Caskin2 (Caskin-2), Mus musculus

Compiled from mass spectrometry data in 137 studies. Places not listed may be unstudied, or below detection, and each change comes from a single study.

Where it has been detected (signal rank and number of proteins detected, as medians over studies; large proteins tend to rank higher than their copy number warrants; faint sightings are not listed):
glomerular endothelial cells  no. 500 of 4000 (1 study)
kidney glomerulus  no. 750 of 8800 (1 study)
adipose tissue  no. 700 of 6500 (1 study)
liver sinusoidal endothelial cells  no. 860 of 6500 (1 study)
glomeruli  no. 1100 of 9700 (1 study)
liver endothelial cells  no. 710 of 4100 (1 study)
pancreatic cancer cells  no. 1200 of 7100 (1 study)
intestine  no. 1400 of 4500 (1 study)
glomerulus  no. 1500 of 5100 (4 studies, 910 to 2100)
mesangial cells  no. 1200 of 3500 (1 study)
tendon  no. 1700 of 3600 (1 study)
bEnd.3 cells  no. 2100 of 5300 (2 studies, 1700 to 2600)
subcutaneous adipose tissue  no. 2700 of 8700 (1 study)
lung  no. 2300 of 5800 (17 studies, middle half 1800 to 3000)
visceral adipose tissue  no. 2900 of 8700 (1 study)
muscle-tendon junction  no. 1800 of 3400 (1 study)
heart left ventricle  no. 2300 of 5000 (3 studies, 2100 to 2400)
Hepa 1-6 cells  no. 3100 of 7800 (1 study)
brain endothelial cells  no. 2600 of 5500 (3 studies, 2000 to 3600)
brown adipose tissue  no. 2700 of 5600 (4 studies, 1800 to 3100)
gonadal white adipocytes  no. 3100 of 7600 (1 study)
skeletal muscle  no. 2300 of 3800 (3 studies, 1800 to 4000)
forebrain  no. 3200 of 7600 (1 study)
spleen  no. 3200 of 7300 (2 studies, 1400 to 5100)
induced regulatory T cells  no. 2300 of 3800 (1 study)
heart  no. 2700 of 4900 (10 studies, middle half 1700 to 3800)
prefrontal cortex  no. 3100 of 5700 (2 studies, 2600 to 3600)
spinal cord stem cell cultures  no. 3600 of 7700 (1 study)
dorsal root ganglion  no. 3900 of 8800 (2 studies, 3600 to 4200)
left ventricle  no. 2900 of 4800 (5 studies, 750 to 3200)
lymph node T cells  no. 3600 of 7000 (1 study)
right ventricle  no. 3000 of 4900 (3 studies, 2900 to 3200)
sciatic nerve  no. 3300 of 5800 (4 studies, 1700 to 4100)
hippocampus  no. 3900 of 7600 (2 studies)
left atrium  no. 3200 of 5300 (2 studies, 3000 to 3500)
brain  no. 3900 of 7600 (5 studies, 3300 to 4700)
aorta  no. 3100 of 4600 (2 studies, 3000 to 3200)
right atrium  no. 3400 of 5500 (2 studies, 3100 to 3600)
cerebral cortex  no. 3700 of 6600 (3 studies, 2000 to 5200)
ovary  no. 4100 of 7900 (1 study)
embryonic fibroblasts  no. 4100 of 7700 (5 studies, 2100 to 6100)
ML-1 cells  no. 4000 of 7100 (1 study)
fibroblasts  no. 4200 of 7900 (1 study)
diaphragm  no. 3700 of 6100 (1 study)
kidney  no. 4000 of 7400 (6 studies, 1600 to 5500)
stomach  no. 4000 of 7100 (1 study)
epididymal white adipose tissue  no. 3600 of 5500 (2 studies, 3300 to 3900)
astrocytes  no. 3900 of 6200 (1 study)
striatum  no. 4400 of 7800 (3 studies, 2400 to 4400)
B cells  no. 3800 of 6000 (1 study)
lung adenocarcinoma cells  no. 3700 of 5500 (1 study)
CD8+ T cells  no. 4400 of 7700 (2 studies, 4300 to 4500)
subcutaneous white adipose tissue  no. 3900 of 6100 (1 study)
gonadal adipose tissue  no. 4100 of 6400 (1 study)
large intestine  no. 4600 of 7300 (1 study)
colon epithelial cells  no. 4800 of 7700 (1 study)
MIN6 cells  no. 5000 of 8300 (1 study)
thalamus  no. 5200 of 8800 (1 study)
colon  no. 5400 of 9400 (2 studies, 3900 to 6900)
retina  no. 4800 of 7500 (2 studies, 4300 to 5400)
somites  no. 5000 of 7800 (1 study)
liver  no. 5100 of 7900 (9 studies, middle half 4300 to 5200)
podocytes  no. 4900 of 7400 (1 study)
B16-F10 cells  no. 5100 of 7400 (1 study)
pancreas  no. 5400 of 7900 (1 study)
posterior presomitic mesoderm  no. 5400 of 7800 (1 study)
anterior presomitic mesoderm  no. 5400 of 7800 (1 study)

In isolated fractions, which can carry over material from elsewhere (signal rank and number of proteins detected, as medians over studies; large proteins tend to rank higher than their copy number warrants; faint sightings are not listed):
lung, nuclear extract  no. 2100 of 7400 (1 study)
striatum, synaptosomes  no. 2200 of 7800 (1 study)
brain microvessels, microvascular fragments  no. 2500 of 9100 (1 study)

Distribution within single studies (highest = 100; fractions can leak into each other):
glomerular endothelial cells 100, mesangial cells 30, podocytes 1
lung 100, stomach 53, subcutaneous white adipose tissue 50, gonadal adipose tissue 45, down to spleen 33
dorsal root ganglion 100, sciatic nerve 58, paw skin 36, dorsal spinal cord 24

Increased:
LPS and IL-4 (24 h) vs naive, in CD19+ B cells sorted from lymph nodes of adult C57BL/6 mice: 2.4-fold (n=3)
diet-induced obesity (high-fat diet) vs normal chow control, in brown adipose tissue of adult male C57BL/6J mice: 1.8-fold (n=6)
day 3 vs day 0 of reprogramming, wild-type, in mouse embryonic fibroblasts and early iPSC colonies during reprogramming with Yamanaka factors: 5.9-fold (n=3)
day 3 vs day 0 of reprogramming, CYLD-deficient, in mouse embryonic fibroblasts and early iPSC colonies during reprogramming with Yamanaka factors: 2.9-fold (n=3)
HCC recurrence vs no recurrence, in distant normal liver tissue of mice with hepatocellular carcinoma: 1.8-fold (n=7)
tirapazamine-resistant subline (kept in 5 µM tirapazamine) vs parental line, in mouse MH22a hepatoma cells: 1.3-fold (n=3)

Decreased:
methyl beta-cyclodextrin (6 h) vs vehicle, in membrane fraction of bone marrow cells from INR leukemic mice cultured ex vivo: 1.6-fold (n=3)
methyl beta-cyclodextrin (24 h) vs vehicle, in membrane fraction of bone marrow cells from INR leukemic mice cultured ex vivo: 1.5-fold (n=3)
DSS colitis day 80 vs healthy, in decellularized extracellular matrix of colon from mice: 1.6-fold (n=5)
medium from Atg7 knockout adipocytes vs medium from wild type adipocytes, both on high-fat diet, in medium conditioned for 24 h by gonadal white adipose tissue adipocytes from high-fat-diet-fed mice: 1.8-fold (n=4)
AAV wild-type Rbm20 vs PBS, in wild-type mice, in hearts of mice: 1.9-fold (n=4)
Slc6a6 (TauT) knockout vs wild type, in Lin-negative leukemia stem cells sorted from spleens of leukemic mice: 1.8-fold (n=5)
bleomycin-induced fibrosis at day 28 vs healthy day 0, in lung tissue of mice: 1.6-fold (n=4)
osmotic stress (sucrose 450 mosm/L, 24 h) vs control medium, both Bpgm knockdown, in mouse embryonic fibroblast (MEF) cells: 1.8-fold (n=5)
14-week-old vs 4-week-old females, in sciatic nerve of C57BL/6J mice: 1.6-fold (n=3)

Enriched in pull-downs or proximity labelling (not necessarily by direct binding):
astrocyte TurboID pull-down vs tdTomato control pull-down, both LPS-injected, in streptavidin pull-downs of biotinylated proteins from cortex of adult mice with astrocyte-specific AAV expression: quantified only in TurboID LPS (n=3)
FZD4-BioID pull-down vs GFP-BioID pull-down, in streptavidin pull-downs of V5-FZD4-BioID from mouse bEnd.3 brain endothelial cells vs streptavidin pull-downs of GFP-BioID from mouse bEnd.3 brain endothelial cells: 4.7-fold (n=2)

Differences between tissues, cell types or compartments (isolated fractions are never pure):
isolated brain endothelial cells vs full brain tissue, in Mus musculus: 16-fold higher (n=4)
dorsal spinal cord vs dorsal root ganglia, in Mus musculus: 4.1-fold lower (n=6)
kidney vs brain, in Mus musculus: 1.4-fold higher (n=2)
lung vs liver, ZT7, in Mus musculus nuclear extract: 3.9-fold higher (n=3)
lung vs liver, ZT10, in Mus musculus nuclear extract: 5.6-fold higher (n=3)
mesangial cells vs endothelial cells, in Mus musculus: 3.3-fold lower (n=5)
nucleus vs whole cell input, in mouse neural stem cells: 1.9-fold higher (n=4)
podocytes vs endothelial cells, in Mus musculus: 71-fold lower (n=5)

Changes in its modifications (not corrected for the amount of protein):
S358 phosphorylation (Q8VHK1): HBSS starvation (1 h) vs fed DMEM, in ULK1-re-expressing cells, in ULK1/ULK2 double knockout mouse embryonic fibroblasts: 2.3-fold lower (n=5)
S371 phosphorylation (Q8VHK1): HBSS starvation (1 h) vs fed DMEM, in ULK1-re-expressing cells, in ULK1/ULK2 double knockout mouse embryonic fibroblasts: 2.4-fold lower (n=5)
S403 phosphorylation (Q8VHK1): 32 °C vs 37 °C, both in 350 mOsm/l medium, in quiescent primary lung fibroblasts from mice, grown to confluence in culture: 1.5-fold higher (n=2)
S471 phosphorylation (Q8VHK1): insulin (100 nM, 10 min) vs no insulin, in control cells, in mouse 3T3-L1 adipocytes differentiated in culture: 2-fold higher (n=6)
S471 phosphorylation (Q8VHK1): insulin (100 nM, 10 min) vs no insulin, in TNF-treated cells, in mouse 3T3-L1 adipocytes differentiated in culture: 2.1-fold higher (n=4)
S471 phosphorylation (Q8VHK1): insulin (100 nM, 10 min) vs no insulin, in MPQ-treated cells, in mouse 3T3-L1 adipocytes differentiated in culture: 2.5-fold higher (n=4)
S471 phosphorylation (Q8VHK1): chronic insulin vs untreated, both insulin-stimulated, in mouse 3T3-L1 adipocytes differentiated in culture: 1.8-fold lower (n=4); this study has 2 more such comparisons
S696 phosphorylation (Q8VHK1): JAK2 V617F vs wild-type JAK2, both untreated, in mouse Ba/F3 pro-B cells expressing JAK2: quantified only in V617F untreated (n=4)
S696 phosphorylation (Q8VHK1): MEK inhibitor vs DMSO, in mouse Ba/F3 pro-B cells expressing JAK2 V617F: quantified only in MEK inhibitor (n=4)
S696 and/or S699 phosphorylation (Q8VHK1): dexamethasone vs untreated, both insulin-stimulated, in mouse 3T3-L1 adipocytes differentiated in culture: 1.8-fold higher (n=4)
S696 and/or S699 phosphorylation (Q8VHK1): dexamethasone vs untreated, both unstimulated, in mouse 3T3-L1 adipocytes differentiated in culture: 1.8-fold higher (n=4)
S699 phosphorylation (Q8VHK1): JAK2 V617F vs wild-type JAK2, both untreated, in mouse Ba/F3 pro-B cells expressing JAK2: quantified only in V617F untreated (n=4)
S699 phosphorylation (Q8VHK1): MEK inhibitor vs DMSO, in mouse Ba/F3 pro-B cells expressing JAK2 V617F: quantified only in MEK inhibitor (n=4)
S719 and/or S724 phosphorylation (Q8VHK1): TNF vs untreated, both insulin-stimulated, in mouse 3T3-L1 adipocytes differentiated in culture: 1.6-fold lower (n=4)
S855 phosphorylation (Q8VHK1): 72 h of epiblast-like cell induction vs untreated, in mouse embryonic stem cells (E14TG2a) differentiated towards epiblast-like cells: quantified only in 0 min (n=4)
S874 and/or S875 phosphorylation (Q8VHK1): 30 min of epiblast-like cell induction vs untreated, in mouse embryonic stem cells (E14TG2a) differentiated towards epiblast-like cells: quantified only in 30 min (n=4)
S875 phosphorylation (Q8VHK1): BCNU and auranofin (2 h) vs untreated, both stimulated with insulin, in 3T3-L1 adipocytes differentiated in culture from fibroblasts: 2.3-fold higher (n=4)
S904 phosphorylation (Q8VHK1): insulin (100 nM, 10 min) vs no insulin, in control cells, in mouse 3T3-L1 adipocytes differentiated in culture: quantified only in control insulin (n=6)
S904 phosphorylation (Q8VHK1): insulin (100 nM, 10 min) vs no insulin, in MPQ-treated cells, in mouse 3T3-L1 adipocytes differentiated in culture: quantified only in MPQ insulin (n=4)
S916 phosphorylation (Q8VHK1): insulin (100 nM, 10 min) vs no insulin, in control cells, in mouse 3T3-L1 adipocytes differentiated in culture: 16-fold higher (n=6)
S923 phosphorylation (Q8VHK1): 32 °C vs 37 °C, both in 350 mOsm/l medium, in quiescent primary lung fibroblasts from mice, grown to confluence in culture: 1.6-fold higher (n=2)
T919 phosphorylation (Q8VHK1): insulin (100 nM, 10 min) vs no insulin, in MPQ-treated cells, in mouse 3T3-L1 adipocytes differentiated in culture: 16-fold higher (n=4)
T919 phosphorylation (Q8VHK1): insulin (100 nM, 10 min) vs no insulin, in antimycin A-treated cells, in mouse 3T3-L1 adipocytes differentiated in culture: 15-fold higher (n=4)
T925 phosphorylation (Q8VHK1): insulin (100 nM, 10 min) vs no insulin, in control cells, in mouse 3T3-L1 adipocytes differentiated in culture: 4.6-fold lower (n=6)
T925 phosphorylation (Q8VHK1): insulin (100 nM, 10 min) vs no insulin, in TNF-treated cells, in mouse 3T3-L1 adipocytes differentiated in culture: 5.3-fold lower (n=4)
Y253 phosphotyrosine (Q8VHK1): Fgfr2 lacking exon 18 vs full-length Fgfr2, in mouse NMuMG mammary epithelial cells stably expressing the indicated construct: 2.1-fold lower (n=3)
Y336 phosphotyrosine (Q8VHK1): Fgfr2 lacking exon 18 vs full-length Fgfr2, in mouse NMuMG mammary epithelial cells stably expressing the indicated construct: 2.3-fold higher (n=3)